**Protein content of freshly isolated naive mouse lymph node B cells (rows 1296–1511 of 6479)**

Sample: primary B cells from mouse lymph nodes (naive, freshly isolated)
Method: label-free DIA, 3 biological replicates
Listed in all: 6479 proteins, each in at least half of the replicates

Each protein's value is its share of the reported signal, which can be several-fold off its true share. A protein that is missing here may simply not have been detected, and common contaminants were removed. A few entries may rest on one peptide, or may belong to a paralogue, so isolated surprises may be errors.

| Gene | Amount (ppm) |
| --- | --- |
| Tmem43 | 83 |
| Hexb | 83 |
| Copz1 | 83 |
| Scfd1 | 83 |
| Osgep | 83 |
| Adk | 82 |
| Kpna4 | 82 |
| Ist1 | 82 |
| Rasgrp2 | 82 |
| Rbmxl1 | 82 |
| Safb2 | 82 |
| Apmap | 82 |
| Xrcc6 | 82 |
| Rbbp7 | 82 |
| Nup160 | 82 |
| Pcmt1 | 82 |
| Casp8 | 82 |
| Sltm | 81 |
| Nup107 | 81 |
| Tlr9 | 81 |
| Ugp2 | 81 |
| Drg1 | 81 |
| Phf3 | 81 |
| Nipbl | 81 |
| Stat6 | 81 |
| Txndc5 | 81 |
| Eps15l1 | 81 |
| Ap3d1 | 80 |
| Snx1 | 80 |
| Msh6 | 80 |
| Thoc2 | 80 |
| Scaf4 | 80 |
| Uba7 | 80 |
| Arfgef1 | 80 |
| Ctsh | 80 |
| Ppp1cb | 80 |
| Caprin1 | 80 |
| Tmed9 | 80 |
| Chrac1 | 80 |
| Cept1 | 79 |
| Abracl | 79 |
| Hmgcl | 79 |
| Trp53i11 | 79 |
| Mcm3 | 79 |
| Cr2 | 79 |
| Septin9 | 79 |
| Atxn2l | 79 |
| Chchd3 | 79 |
| Phf5a | 79 |
| Hsd17b12 | 79 |
| Aldh18a1 | 79 |
| Cd47 | 79 |
| Ap2m1 | 79 |
| Ubap2l | 79 |
| Cdc40 | 78 |
| Uqcrb | 78 |
| Bpnt1 | 78 |
| Opa1 | 78 |
| Cnot2 | 78 |
| Akap8 | 78 |
| Gak | 78 |
| Spcs3 | 78 |
| Ndufb10 | 78 |
| Cutc | 78 |
| Rps6ka5 | 78 |
| Pura | 78 |
| Znf512 | 77 |
| Rasal3 | 77 |
| Ndufa8 | 77 |
| Isg20l2 | 77 |
| Cdv3 | 77 |
| Arf5 | 77 |
| H3c2 | 77 |
| Ndufb4 | 77 |
| Cd37 | 76 |
| Qrich1 | 76 |
| Sec23a | 76 |
| Npepl1 | 76 |
| Ap1g2 | 76 |
| Usp4 | 76 |
| Lrch4 | 76 |
| Agk | 76 |
| Rpap1 | 76 |
| Adrm1 | 76 |
| Themis2 | 76 |
| Baz1a | 75 |
| Atad3a | 75 |
| Pym1 | 75 |
| Ap2a2 | 75 |
| Ndufa13 | 75 |
| Lgals9 | 75 |
| Nmt1 | 75 |
| Cc2d1b | 75 |
| Itpr1 | 75 |
| Naxe | 75 |
| Slc39a8 | 75 |
| Anxa1 | 75 |
| Scly | 75 |
| Gorasp2 | 74 |
| Stxbp2 | 74 |
| Dnttip2 | 74 |
| Tbc1d10c | 74 |
| Celf1 | 74 |
| C3 | 74 |
| Fdxr | 74 |
| Mcm6 | 74 |
| Strbp | 74 |
| Arl6ip5 | 74 |
| Cul3 | 74 |
| Washc5 | 74 |
| Polr2e | 74 |
| Snrpb2 | 74 |
| Cstf1 | 74 |
| Abi1 | 74 |
| Psmd8 | 74 |
| A2m | 73 |
| Armc10 | 73 |
| Pitrm1 | 73 |
| Aimp1 | 73 |
| Cope | 73 |
| Rif1 | 73 |
| Gmppb | 73 |
| Mif | 73 |
| Selenoh | 73 |
| Bcat2 | 73 |
| Snx12 | 73 |
| Irf8 | 73 |
| Fgd2 | 73 |
| Oxct1 | 72 |
| Eif3g | 72 |
| Mcm2 | 72 |
| Cstb | 72 |
| Dhx38 | 72 |
| Polr2c | 72 |
| Stap1 | 72 |
| Dus3l | 72 |
| Ak3 | 72 |
| Arhgef18 | 72 |
| Dnajb11 | 72 |
| Sec13 | 72 |
| Rbm10 | 72 |
| Rbm17 | 72 |
| Xpnpep1 | 72 |
| Def6 | 72 |
| Csrp1 | 72 |
| Foxp1 | 72 |
| Grk6 | 72 |
| Vcl | 72 |
| Eif5b | 72 |
| Rrp12 | 71 |
| Nek7 | 71 |
| Ifi30 | 71 |
| Lgals1 | 71 |
| Rnpep | 71 |
| Gatad2b | 71 |
| Afg3l2 | 71 |
| Mycbp2 | 71 |
| Atm | 71 |
| Ttc38 | 71 |
| Prp4k | 71 |
| Cdk13 | 71 |
| FAM120A | 71 |
| Sms | 71 |
| Hdlbp | 71 |
| Crnkl1 | 71 |
| Septin2 | 71 |
| Ckap4 | 71 |
| Gtf3c1 | 71 |
| Mcm5 | 70 |
| Jup | 70 |
| Lsm8 | 70 |
| Mcm7 | 70 |
| Atp5f1e | 70 |
| Kpna3 | 70 |
| Ints1 | 70 |
| Nucb1 | 70 |
| Scp2 | 70 |
| Utp18 | 70 |
| Eif2s3x | 70 |
| Malt1 | 70 |
| Ganc | 69 |
| Pfdn2 | 69 |
| Sf3b6 | 69 |
| Acsl5 | 69 |
| Rad23b | 69 |
| Hsdl1 | 69 |
| Gps1 | 69 |
| Aldh16a1 | 69 |
| Pitpnb | 69 |
| Kcnab2 | 69 |
| Srrm1 | 69 |
| Nop10 | 69 |
| Get3 | 69 |
| Exosc4 | 69 |
| Srp54 | 69 |
| Exosc8 | 69 |
| Ppwd1 | 68 |
| Cwf19l1 | 68 |
| Vcpip1 | 68 |
| Kdm3b | 68 |
| Cggbp1 | 68 |
| Ilkap | 68 |
| Manf | 68 |
| Eml2 | 68 |
| Pdlim5 | 68 |
| Dynll1 | 67 |
| Gtf2b | 67 |
| Cul4b | 67 |
| Nolc1 | 67 |
| Srsf11 | 67 |
| Dhx16 | 67 |
| Fgd3 | 67 |
| Lrrk2 | 67 |
| Arhgef7 | 67 |
| Ppil1 | 67 |
| Epb41 | 67 |